# PI 20:0_20:3

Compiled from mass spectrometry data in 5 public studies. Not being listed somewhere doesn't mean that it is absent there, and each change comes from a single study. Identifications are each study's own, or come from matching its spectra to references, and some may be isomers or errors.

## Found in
- liver (Mus musculus) — 2 studies
- A549 cells (Homo sapiens) — 1 study
- A549 cells (Homo sapiens with Rickettsia parkeri) — 1 study
- liver tumor (Mus musculus) — 1 study
- spleen (Myotis lucifugus) — 1 study
- spleen (Myotis lucifugus with Pseudogymnoascus destructans) — 1 study
- white adipose tissue (Myotis lucifugus) — 1 study